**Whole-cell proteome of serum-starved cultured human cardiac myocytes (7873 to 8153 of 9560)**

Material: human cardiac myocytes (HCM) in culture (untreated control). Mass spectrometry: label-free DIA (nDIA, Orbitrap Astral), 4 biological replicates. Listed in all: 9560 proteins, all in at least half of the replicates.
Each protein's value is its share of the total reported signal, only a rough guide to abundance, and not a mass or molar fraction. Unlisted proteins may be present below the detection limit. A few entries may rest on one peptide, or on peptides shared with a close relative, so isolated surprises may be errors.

7873. tRNA methyltransferase 10 homolog A (TRMT10A) [Q8TBZ6]; 3.8 ppm
7874. ER membrane protein complex subunit 9 (EMC9) [Q9Y3B6]; 3.8 ppm
7875. Coiled-coil domain-containing protein 180 (CCDC180) [Q9P1Z9]; 3.8 ppm
7876. Diphthine methyltransferase (DPH7) [Q9BTV6]; 3.8 ppm
7877. Pleckstrin homology domain-containing family G member 2 (PLEKHG2) [Q9H7P9]; 3.8 ppm
7878. Sodium/hydrogen exchanger 9B2 (SLC9B2) [Q86UD5]; 3.8 ppm
7879. Methyl-CpG-binding domain protein 4 (MBD4) [O95243]; 3.8 ppm
7880. Protein-serine O-palmitoleoyltransferase porcupine (PORCN) [Q9H237]; 3.8 ppm
7881. Interferon regulatory factor 6 (IRF6) [O14896]; 3.8 ppm
7882. Protein C1orf43 (C1orf43) [Q9BWL3]; 3.7 ppm
7883. Nitric oxide-associated protein 1 (NOA1) [Q8NC60]; 3.7 ppm
7884. Cytochrome P450 4V2 (CYP4V2) [Q6ZWL3]; 3.7 ppm
7885. NAD-dependent protein deacetylase sirtuin-7 (SIRT7) [Q9NRC8]; 3.7 ppm
7886. Zinc finger CCCH domain-containing protein 8 (ZC3H8) [Q8N5P1]; 3.7 ppm
7887. Transmembrane protein 44 (TMEM44) [Q2T9K0]; 3.7 ppm
7888. Angiomotin-like protein 2 (AMOTL2) [Q9Y2J4]; 3.7 ppm
7889. Glycerol-3-phosphate acyltransferase 3 (GPAT3) [Q53EU6]; 3.7 ppm
7890. Cyclin-L1 (CCNL1) [Q9UK58]; 3.7 ppm
7891. Mitogen-activated protein kinase kinase kinase 5 (MAP3K5) [Q99683]; 3.7 ppm
7892. Zinc fingers and homeoboxes protein 3 (ZHX3) [Q9H4I2]; 3.7 ppm
7893. Lymphocyte antigen 75 (LY75) [O60449]; 3.7 ppm, found in 3 of 4
7894. Intercellular adhesion molecule 2 (ICAM2) [P13598]; 3.7 ppm
7895. Zinc finger protein with KRAB and SCAN domains 1 (ZKSCAN1) [P17029]; 3.7 ppm
7896. Thrombomodulin (THBD) [P07204]; 3.7 ppm
7897. Vascular endothelial growth factor A, long form (VEGFA) [P15692]; 3.7 ppm
7898. Zinc fingers and homeoboxes protein 2 (ZHX2) [Q9Y6X8]; 3.7 ppm
7899. Serine/threonine-protein kinase Sgk3 (SGK3) [Q96BR1]; 3.7 ppm
7900. Retinol dehydrogenase 12 (RDH12) [Q96NR8]; 3.7 ppm
7901. Solute carrier family 25 member 33 (SLC25A33) [Q9BSK2]; 3.7 ppm
7902. Glutamate dehydrogenase 2, mitochondrial (GLUD2) [P49448]; 3.7 ppm
7903. G protein-coupled receptor kinase 5 (GRK5) [P34947]; 3.7 ppm
7904. E3 SUMO-protein ligase ZNF451 (ZNF451) [Q9Y4E5]; 3.7 ppm
7905. TLC domain-containing protein 1 (TLCD1) [Q96CP7]; 3.7 ppm
7906. Tetratricopeptide repeat protein 12 (TTC12) [Q9H892]; 3.7 ppm
7907. Non-homologous end joining factor IFFO1 (IFFO1) [Q0D2I5]; 3.7 ppm
7908. ETS domain-containing protein Elk-3 (ELK3) [P41970]; 3.7 ppm
7909. Centromere protein I (CENPI) [Q92674]; 3.7 ppm
7910. NADPH-dependent 3-demethoxyubiquinone 3-hydroxylase, mitochondrial (COQ7) [Q99807]; 3.7 ppm
7911. Vasculin-like protein 1 (GPBP1L1) [Q9HC44]; 3.7 ppm
7912. B9 domain-containing protein 1 (B9D1) [Q9UPM9]; 3.7 ppm
7913. CKLF-like MARVEL transmembrane domain-containing protein 8 (CMTM8) [Q8IZV2]; 3.7 ppm
7914. Dickkopf-related protein 3 (DKK3) [Q9UBP4]; 3.7 ppm
7915. CMP-sialic acid transporter (SLC35A1) [P78382]; 3.7 ppm
7916. Peptide chain release factor 1-like, mitochondrial (MTRF1L) [Q9UGC7]; 3.7 ppm
7917. Ubiquitin carboxyl-terminal hydrolase 20 (USP20) [Q9Y2K6]; 3.7 ppm
7918. Transmembrane protein 231 (TMEM231) [Q9H6L2]; 3.7 ppm
7919. UL16-binding protein 3 (ULBP3) [Q9BZM4]; 3.6 ppm
7920. FK506-binding protein-like (FKBPL) [Q9UIM3]; 3.6 ppm
7921. Mitochondrial tRNA methylthiotransferase CDK5RAP1 (CDK5RAP1) [Q96SZ6]; 3.6 ppm
7922. G protein-coupled receptor kinase 4 (GRK4) [P32298]; 3.6 ppm
7923. Zinc finger and BTB domain-containing protein 11 (ZBTB11) [O95625]; 3.6 ppm
7924. Zinc finger protein 521 (ZNF521) [Q96K83]; 3.6 ppm
7925. Serine/threonine-protein kinase Nek4 (NEK4) [P51957]; 3.6 ppm
7926. Transcription termination factor 1 (TTF1) [Q15361]; 3.6 ppm
7927. Motile sperm domain-containing protein 1 (MOSPD1) [Q9UJG1]; 3.6 ppm
7928. Sesquipedalian-2 (PHETA2) [Q6ICB4]; 3.6 ppm
7929. EF-hand calcium-binding domain-containing protein 4B (CRACR2A) [Q9BSW2]; 3.6 ppm
7930. Integrin beta-1-binding protein 1 (ITGB1BP1) [O14713]; 3.6 ppm
7931. DENN domain-containing protein 5B (DENND5B) [Q6ZUT9]; 3.6 ppm
7932. F-box/WD repeat-containing protein 2 (FBXW2) [Q9UKT8]; 3.6 ppm
7933. GRAM domain-containing protein 4 (GRAMD4) [Q6IC98]; 3.6 ppm
7934. Glioma pathogenesis-related protein 1 (GLIPR1) [P48060]; 3.6 ppm
7935. Protein FAM110B (FAM110B) [Q8TC76]; 3.6 ppm
7936. Ceramide synthase 5 (CERS5) [Q8N5B7]; 3.6 ppm
7937. Protein unc-13 homolog A (UNC13A) [Q9UPW8]; 3.6 ppm
7938. ER degradation-enhancing alpha-mannosidase-like protein 1 (EDEM1) [Q92611]; 3.6 ppm
7939. Pre-mRNA-splicing factor 18 (PRPF18) [Q99633]; 3.6 ppm
7940. F-box DNA helicase 1 (FBH1) [Q8NFZ0]; 3.6 ppm
7941. Centrosomal protein 20 (CEP20) [Q96NB1]; 3.6 ppm
7942. Protein Wnt-5a (WNT5A) [P41221]; 3.6 ppm
7943. Natural cytotoxicity triggering receptor 3 ligand 1 (NCR3LG1) [Q68D85]; 3.6 ppm
7944. Sphingosine kinase 2 (SPHK2) [Q9NRA0]; 3.6 ppm
7945. Semaphorin-7A (SEMA7A) [O75326]; 3.6 ppm
7946. MAP kinase-interacting serine/threonine-protein kinase 1 (MKNK1) [Q9BUB5]; 3.6 ppm
7947. Zinc finger MYND domain-containing protein 11 (ZMYND11) [Q15326]; 3.6 ppm
7948. Bifunctional peptidase and arginyl-hydroxylase JMJD5 (KDM8) [Q8N371]; 3.6 ppm
7949. Apoptosis-resistant E3 ubiquitin protein ligase 1 (AREL1) [O15033]; 3.6 ppm
7950. Coiled-coil domain-containing protein R3HCC1L (R3HCC1L) [Q7Z5L2]; 3.6 ppm
7951. Transmembrane and coiled-coil domain-containing protein 4 (TMCO4) [Q5TGY1]; 3.6 ppm
7952. Solute carrier family 23 member 2 (SLC23A2) [Q9UGH3]; 3.6 ppm
7953. Protein eva-1 homolog B (EVA1B) [Q9NVM1]; 3.6 ppm
7954. Regucalcin (RGN) [Q15493]; 3.6 ppm
7955. Neuralized-like protein 4 (NEURL4) [Q96JN8]; 3.6 ppm
7956. Selenoprotein W (SELENOW) [P63302]; 3.6 ppm
7957. E3 ubiquitin-protein ligase CHFR (CHFR) [Q96EP1]; 3.6 ppm
7958. Protein FAM117A (FAM117A) [Q9C073]; 3.6 ppm
7959. Uncharacterized protein C8orf88 (C8orf88) [P0DMB2]; 3.6 ppm
7960. All trans-polyprenyl-diphosphate synthase PDSS1 (PDSS1) [Q5T2R2]; 3.6 ppm
7961. Collagen alpha-5(IV) chain (COL4A5) [P29400]; 3.6 ppm, found in 3 of 4
7962. Cyclin-L2 (CCNL2) [Q96S94]; 3.6 ppm
7963. Rotatin (RTTN) [Q86VV8]; 3.6 ppm
7964. Protocadherin-9 (PCDH9) [Q9HC56]; 3.5 ppm
7965. General transcription factor 3C polypeptide 6 (GTF3C6) [Q969F1]; 3.5 ppm
7966. Chondroitin sulfate N-acetylgalactosaminyltransferase 1 (CSGALNACT1) [Q8TDX6]; 3.5 ppm
7967. ATPase PAAT (PAAT) [Q9H8K7]; 3.5 ppm
7968. Ataxin-1-like (ATXN1L) [P0C7T5]; 3.5 ppm
7969. Transcription factor SPT20 homolog (SUPT20H) [Q8NEM7]; 3.5 ppm
7970. F-box/LRR-repeat protein 4 (FBXL4) [Q9UKA2]; 3.5 ppm
7971. Polypeptide N-acetylgalactosaminyltransferase 12 (GALNT12) [Q8IXK2]; 3.5 ppm
7972. GEM-interacting protein (GMIP) [Q9P107]; 3.5 ppm
7973. Neutral amino acid transporter 9 (SLC38A9) [Q8NBW4]; 3.5 ppm
7974. PABIR family member 2 (PABIR2) [Q7Z309]; 3.5 ppm
7975. ARL14 effector protein (ARL14EP) [Q8N8R7]; 3.5 ppm
7976. Histone acetyltransferase KAT2A (KAT2A) [Q92830]; 3.5 ppm
7977. T-box transcription factor TBX3 (TBX3) [O15119]; 3.5 ppm
7978. Sorting nexin-11 (SNX11) [Q9Y5W9]; 3.5 ppm
7979. Myb/SANT-like DNA-binding domain-containing protein 2 (MSANTD2) [Q6P1R3]; 3.5 ppm
7980. Gamma-glutamylaminecyclotransferase (GGACT) [Q9BVM4]; 3.5 ppm
7981. Phospholipid scramblase 4 (PLSCR4) [Q9NRQ2]; 3.5 ppm
7982. RING finger protein 113B (RNF113B) [Q8IZP6]; 3.5 ppm
7983. Trafficking protein particle complex subunit 6A (TRAPPC6A) [O75865]; 3.5 ppm
7984. Cyclin-T2 (CCNT2) [O60583]; 3.5 ppm
7985. Fibroblast growth factor receptor 1 (FGFR1) [P11362]; 3.5 ppm
7986. Hypermethylated in cancer 1 protein (HIC1) [Q14526]; 3.5 ppm
7987. Platelet-activating factor acetylhydrolase (PLA2G7) [Q13093]; 3.5 ppm
7988. Dynein light chain Tctex-type protein 2B (DYNLT2B) [Q8WW35]; 3.5 ppm
7989. Homeobox protein SIX4 (SIX4) [Q9UIU6]; 3.5 ppm, found in 2 of 4
7990. Phosphatidylethanolamine N-methyltransferase (PEMT) [Q9UBM1]; 3.5 ppm
7991. Dermatan-sulfate epimerase-like protein (DSEL) [Q8IZU8]; 3.5 ppm
7992. Transmembrane protein 248 (TMEM248) [Q9NWD8]; 3.5 ppm
7993. Mannan-binding lectin serine protease 1 (MASP1) [P48740]; 3.5 ppm
7994. Protein JTB (JTB) [O76095]; 3.5 ppm
7995. KH homology domain-containing protein 4 (KHDC4) [Q7Z7F0]; 3.5 ppm
7996. Coenzyme Q-binding protein COQ10 homolog A, mitochondrial (COQ10A) [Q96MF6]; 3.5 ppm
7997. BTB/POZ domain-containing protein 10 (BTBD10) [Q9BSF8]; 3.5 ppm
7998. Zinc finger protein with KRAB and SCAN domains 8 (ZKSCAN8) [Q15776]; 3.5 ppm
7999. Cyclin-dependent kinases regulatory subunit 2 (CKS2) [P33552]; 3.5 ppm, found in 3 of 4
8000. Pleckstrin homology domain-containing family G member 5 (PLEKHG5) [O94827]; 3.5 ppm
8001. Dystrophia myotonica WD repeat-containing protein (DMWD) [Q09019]; 3.5 ppm
8002. E3 ubiquitin-protein ligase RNF220 (RNF220) [Q5VTB9]; 3.5 ppm
8003. Mimecan (OGN) [P20774]; 3.5 ppm
8004. Store-operated calcium entry-associated regulatory factor (SARAF) [Q96BY9]; 3.5 ppm
8005. Putative GTP-binding protein 6 (GTPBP6) [O43824]; 3.5 ppm
8006. RCC1 and BTB domain-containing protein 1 (RCBTB1) [Q8NDN9]; 3.5 ppm
8007. DNA-binding protein REPIN1 (REPIN1) [Q9BWE0]; 3.5 ppm
8008. Cardiotrophin-1 (CTF1) [Q16619]; 3.5 ppm
8009. G-protein coupled receptor-associated sorting protein 2 (GPRASP2) [Q96D09]; 3.5 ppm
8010. Zinc finger and SCAN domain-containing protein 26 (ZSCAN26) [Q16670]; 3.5 ppm
8011. Copper-transporting ATPase 2 (ATP7B) [P35670]; 3.5 ppm
8012. Broad substrate specificity ATP-binding cassette transporter ABCG2 (ABCG2) [Q9UNQ0]; 3.4 ppm
8013. Kelch domain-containing protein 4 (KLHDC4) [Q8TBB5]; 3.4 ppm
8014. Tumor necrosis factor receptor superfamily member 12A (TNFRSF12A) [Q9NP84]; 3.4 ppm
8015. Vitamin D3 receptor (VDR) [P11473]; 3.4 ppm
8016. CNK3/IPCEF1 fusion protein (CNK3/IPCEF1) [G9CGD6]; 3.4 ppm
8017. Interferon-induced protein 44 (IFI44) [Q8TCB0]; 3.4 ppm
8018. Histone-lysine N-methyltransferase SETDB2 (SETDB2) [Q96T68]; 3.4 ppm
8019. Inositol-trisphosphate 3-kinase B (ITPKB) [P27987]; 3.4 ppm
8020. Sprouty-related, EVH1 domain-containing protein 1 (SPRED1) [Q7Z699]; 3.4 ppm
8021. AT-rich interactive domain-containing protein 3A (ARID3A) [Q99856]; 3.4 ppm
8022. GTP-binding protein 8 (GTPBP8) [Q8N3Z3]; 3.4 ppm
8023. G1/S-specific cyclin-D3 (CCND3) [P30281]; 3.4 ppm
8024. Proline-rich protein 12 (PRR12) [Q9ULL5]; 3.4 ppm
8025. Mitoguardin 1 (MIGA1) [Q8NAN2]; 3.4 ppm
8026. E3 ubiquitin-protein ligase DZIP3 (DZIP3) [Q86Y13]; 3.4 ppm
8027. Mitogen-activated protein kinase kinase kinase 11 (MAP3K11) [Q16584]; 3.4 ppm
8028. U6 snRNA phosphodiesterase 1 (USB1) [Q9BQ65]; 3.4 ppm
8029. Ecto-ADP-ribosyltransferase 4 (ART4) [Q93070]; 3.4 ppm
8030. Methionine aminopeptidase 1D, mitochondrial (METAP1D) [Q6UB28]; 3.4 ppm
8031. Phosphatidylinositol N-acetylglucosaminyltransferase subunit Q (PIGQ) [Q9BRB3]; 3.4 ppm
8032. Zinc finger and BTB domain-containing protein 2 (ZBTB2) [Q8N680]; 3.4 ppm
8033. Low-density lipoprotein receptor-related protein 4 (LRP4) [O75096]; 3.4 ppm
8034. Glutathione S-transferase Mu 4 (GSTM4) [Q03013]; 3.4 ppm
8035. Ras-related protein Rab-3A (RAB3A) [P20336]; 3.4 ppm
8036. F-box only protein 33 (FBXO33) [Q7Z6M2]; 3.4 ppm
8037. CDAN1-interacting nuclease 1 (CDIN1) [Q9Y2V0]; 3.4 ppm
8038. Cytoplasmic dynein 2 light intermediate chain 1 (DYNC2LI1) [Q8TCX1]; 3.4 ppm
8039. TBC1 domain family member 12 (TBC1D12) [O60347]; 3.4 ppm
8040. TBC1 domain family member 14 (TBC1D14) [Q9P2M4]; 3.4 ppm
8041. Serine/threonine-protein kinase 32C (STK32C) [Q86UX6]; 3.4 ppm
8042. Sorting nexin-32 (SNX32) [Q86XE0]; 3.4 ppm, found in 3 of 4
8043. PAT complex subunit Asterix (WDR83OS) [Q9Y284]; 3.4 ppm
8044. MARVEL domain-containing protein 1 (MARVELD1) [Q9BSK0]; 3.4 ppm
8045. Outer dense fiber protein 2 (ODF2) [Q5BJF6]; 3.4 ppm
8046. Kelch repeat and BTB domain-containing protein 6 (KBTBD6) [Q86V97]; 3.4 ppm
8047. BTB/POZ domain-containing protein KCTD2 (KCTD2) [Q14681]; 3.4 ppm
8048. Protein Aster-B (GRAMD1B) [Q3KR37]; 3.4 ppm
8049. DNA excision repair protein ERCC-8 (ERCC8) [Q13216]; 3.4 ppm
8050. Calcium/calmodulin-dependent protein kinase type IV (CAMK4) [Q16566]; 3.4 ppm
8051. Protein sel-1 homolog 3 (SEL1L3) [Q68CR1]; 3.4 ppm
8052. Latent-transforming growth factor beta-binding protein 3 (LTBP3) [Q9NS15]; 3.4 ppm
8053. CCR4-NOT transcription complex subunit 8 (CNOT8) [Q9UFF9]; 3.4 ppm
8054. Transcription initiation factor TFIID subunit 1 (TAF1) [P21675]; 3.4 ppm
8055. RUN domain-containing protein 1 (RUNDC1) [Q96C34]; 3.4 ppm, found in 3 of 4
8056. Phosphoethanolamine/phosphocholine phosphatase (PHOSPHO1) [Q8TCT1]; 3.4 ppm
8057. Zinc finger protein 516 (ZNF516) [Q92618]; 3.4 ppm
8058. E3 SUMO-protein ligase PIAS1 (PIAS1) [O75925]; 3.4 ppm
8059. ATR-interacting protein (ATRIP) [Q8WXE1]; 3.4 ppm
8060. Glutathione hydrolase 1 proenzyme (GGT1) [P19440]; 3.4 ppm
8061. Protein FAM171A2 (FAM171A2) [A8MVW0]; 3.4 ppm
8062. Zinc-regulated GTPase metalloprotein activator 1C (ZNG1C/ZNG1E) [Q5JTY5]; 3.4 ppm
8063. Diacylglycerol kinase eta (DGKH) [Q86XP1]; 3.4 ppm
8064. Adhesion G-protein coupled receptor G1 (ADGRG1) [Q9Y653]; 3.4 ppm
8065. Bis(5'-adenosyl)-triphosphatase (FHIT) [P49789]; 3.4 ppm
8066. Transcription elongation factor A protein 3 (TCEA3) [O75764]; 3.4 ppm
8067. Solute carrier family 66 member 2 (SLC66A2) [Q8N2U9]; 3.4 ppm
8068. Polyamine-transporting ATPase 13A2 (ATP13A2) [Q9NQ11]; 3.3 ppm
8069. tRNA-splicing endonuclease subunit Sen2 (TSEN2) [Q8NCE0]; 3.3 ppm
8070. Ras and Rab interactor 3 (RIN3) [Q8TB24]; 3.3 ppm
8071. Testis-specific Y-encoded-like protein 2 (TSPYL2) [Q9H2G4]; 3.3 ppm
8072. Mitochondrial ribosome-associated GTPase 2 (MTG2) [Q9H4K7]; 3.3 ppm
8073. Cysteine sulfinic acid decarboxylase (CSAD) [Q9Y600]; 3.3 ppm
8074. E3 ubiquitin-protein ligase SH3RF3 (SH3RF3) [Q8TEJ3]; 3.3 ppm
8075. BTB/POZ domain-containing protein KCTD6 (KCTD6) [Q8NC69]; 3.3 ppm, found in 3 of 4
8076. Ankyrin repeat domain-containing protein 11 (ANKRD11) [Q6UB99]; 3.3 ppm
8077. Transmembrane protein 62 (TMEM62) [Q0P6H9]; 3.3 ppm
8078. Coiled-coil domain-containing protein 167 (CCDC167) [Q9P0B6]; 3.3 ppm
8079. Transcription factor IIIB 50 kDa subunit (BRF2) [Q9HAW0]; 3.3 ppm
8080. Centromere protein Q (CENPQ) [Q7L2Z9]; 3.3 ppm
8081. XK-related protein 8 (XKR8) [Q9H6D3]; 3.3 ppm
8082. Cyclin-dependent kinase inhibitor 1B (CDKN1B) [P46527]; 3.3 ppm
8083. Phosphatidylinositol 4,5-bisphosphate 3-kinase catalytic subunit delta isoform (PIK3CD) [O00329]; 3.3 ppm
8084. GPI ethanolamine phosphate transferase 1 (PIGN) [O95427]; 3.3 ppm
8085. Rho GTPase-activating protein 42 (ARHGAP42) [A6NI28]; 3.3 ppm
8086. Putative ribosome-binding factor A, mitochondrial (RBFA) [Q8N0V3]; 3.3 ppm
8087. Beta-1,4-galactosyltransferase 3 (B4GALT3) [O60512]; 3.3 ppm
8088. Amyloid protein-binding protein 2 (APPBP2) [Q92624]; 3.3 ppm
8089. Bifunctional peptidase and (3S)-lysyl hydroxylase JMJD7 (JMJD7) [P0C870]; 3.3 ppm
8090. Kelch-like protein 7 (KLHL7) [Q8IXQ5]; 3.3 ppm
8091. MAP/microtubule affinity-regulating kinase 4 (MARK4) [Q96L34]; 3.3 ppm
8092. Protocadherin gamma-A4 (PCDHGA4) [Q9Y5G9]; 3.3 ppm
8093. Protein O-mannosyl-transferase 2 (POMT2) [Q9UKY4]; 3.3 ppm
8094. Zinc finger protein 428 (ZNF428) [Q96B54]; 3.3 ppm
8095. Protein Smaug homolog 1 (SAMD4A) [Q9UPU9]; 3.3 ppm
8096. Protein O-mannosyl-transferase TMTC1 (TMTC1) [Q8IUR5]; 3.3 ppm
8097. Polycomb group RING finger protein 2 (PCGF2) [P35227]; 3.3 ppm
8098. Ankyrin repeat domain-containing protein 29 (ANKRD29) [Q8N6D5]; 3.3 ppm
8099. E3 ubiquitin-protein ligase RNF187 (RNF187) [Q5TA31]; 3.3 ppm
8100. Protein WWC2 (WWC2) [Q6AWC2]; 3.3 ppm
8101. DNL-type zinc finger protein (DNLZ) [Q5SXM8]; 3.3 ppm
8102. Ral GTPase-activating protein subunit alpha-2 (RALGAPA2) [Q2PPJ7]; 3.3 ppm
8103. Protein shisa-5 (SHISA5) [Q8N114]; 3.3 ppm
8104. Proton-coupled amino acid transporter 1 (SLC36A1) [Q7Z2H8]; 3.3 ppm
8105. Protocadherin-7 (PCDH7) [O60245]; 3.3 ppm
8106. Pleckstrin homology domain-containing family J member 1 (PLEKHJ1) [Q9NW61]; 3.3 ppm
8107. Microtubule cross-linking factor 3 (MTCL3) [Q5TF21]; 3.3 ppm, found in 3 of 4
8108. Pecanex-like protein 1 (PCNX1) [Q96RV3]; 3.3 ppm
8109. Ras-related protein Rab-20 (RAB20) [Q9NX57]; 3.3 ppm
8110. Ataxin-1 (ATXN1) [P54253]; 3.3 ppm
8111. Metallothionein-1E (MT1E) [P04732]; 3.3 ppm
8112. Polycomb group RING finger protein 6 (PCGF6) [Q9BYE7]; 3.3 ppm
8113. EF-hand domain-containing protein 1 (EFHC1) [Q5JVL4]; 3.3 ppm
8114. Electrogenic sodium bicarbonate cotransporter 1 (SLC4A4) [Q9Y6R1]; 3.3 ppm
8115. E3 ubiquitin-protein ligase TTC3 (TTC3) [P53804]; 3.3 ppm
8116. G/T mismatch-specific thymine DNA glycosylase (TDG) [Q13569]; 3.3 ppm, found in 3 of 4
8117. Endothelial cell-specific chemotaxis regulator (ECSCR) [Q19T08]; 3.3 ppm
8118. Myelin-associated neurite-outgrowth inhibitor (FAM168B) [A1KXE4]; 3.3 ppm
8119. GPI-N-acetylgalactosamine transferase PGAP4 (PGAP4) [Q9BRR3]; 3.3 ppm
8120. Regulator of G-protein signaling 17 (RGS17) [Q9UGC6]; 3.3 ppm
8121. Zinc finger protein 48 (ZNF48) [Q96MX3]; 3.3 ppm
8122. Solute carrier family 35 member C2 (SLC35C2) [Q9NQQ7]; 3.3 ppm
8123. Mpv17-like protein 2 (MPV17L2) [Q567V2]; 3.3 ppm
8124. Transcription initiation factor TFIID subunit 1-like (TAF1L) [Q8IZX4]; 3.2 ppm
8125. Coagulation factor XIII A chain (F13A1) [P00488]; 3.2 ppm
8126. RecQ-mediated genome instability protein 2 (RMI2) [Q96E14]; 3.2 ppm
8127. 3'-5' RNA nuclease TATDN2 (TATDN2) [Q93075]; 3.2 ppm
8128. Epithelial splicing regulatory protein 2 (ESRP2) [Q9H6T0]; 3.2 ppm
8129. Nuclear factor interleukin-3-regulated protein (NFIL3) [Q16649]; 3.2 ppm
8130. Extracellular tyrosine-protein kinase PKDCC (PKDCC) [Q504Y2]; 3.2 ppm, found in 3 of 4
8131. Palmitoyltransferase ZDHHC2 (ZDHHC2) [Q9UIJ5]; 3.2 ppm
8132. A disintegrin and metalloproteinase with thrombospondin motifs 12 (ADAMTS12) [P58397]; 3.2 ppm
8133. Centriolar coiled-coil protein of 110 kDa (CCP110) [O43303]; 3.2 ppm
8134. PAS domain-containing serine/threonine-protein kinase (PASK) [Q96RG2]; 3.2 ppm
8135. tRNA wybutosine-synthesizing protein 4 (LCMT2) [O60294]; 3.2 ppm
8136. Metal transporter CNNM2 (CNNM2) [Q9H8M5]; 3.2 ppm
8137. Tumor necrosis factor receptor superfamily member 5 (CD40) [P25942]; 3.2 ppm
8138. N-acetylglutamate synthase, mitochondrial (NAGS) [Q8N159]; 3.2 ppm
8139. Transcription factor IIIA (GTF3A) [Q92664]; 3.2 ppm
8140. Adenylosuccinate synthetase isozyme 1 (ADSS1) [Q8N142]; 3.2 ppm
8141. Glycerol kinase 5 (GK5) [Q6ZS86]; 3.2 ppm
8142. Plasma kallikrein (KLKB1) [P03952]; 3.2 ppm
8143. Palmitoyltransferase ZDHHC8 (ZDHHC8) [Q9ULC8]; 3.2 ppm
8144. Gap junction gamma-1 protein (GJC1) [P36383]; 3.2 ppm
8145. Protocadherin-10 (PCDH10) [Q9P2E7]; 3.2 ppm
8146. Inositol polyphosphate multikinase (IPMK) [Q8NFU5]; 3.2 ppm
8147. Sulfotransferase 1B1 (SULT1B1) [O43704]; 3.2 ppm
8148. TBC1 domain family member 25 (TBC1D25) [Q3MII6]; 3.2 ppm
8149. Zinc finger protein 407 (ZNF407) [Q9C0G0]; 3.2 ppm
8150. Rho GTPase-activating protein 32 (ARHGAP32) [A7KAX9]; 3.2 ppm
8151. Neurocalcin-delta (NCALD) [P61601]; 3.2 ppm
8152. Dynein regulatory complex protein 11 (IQCA1) [Q86XH1]; 3.2 ppm, found in 3 of 4
8153. Major facilitator superfamily domain-containing protein 12 (MFSD12) [Q6NUT3]; 3.2 ppm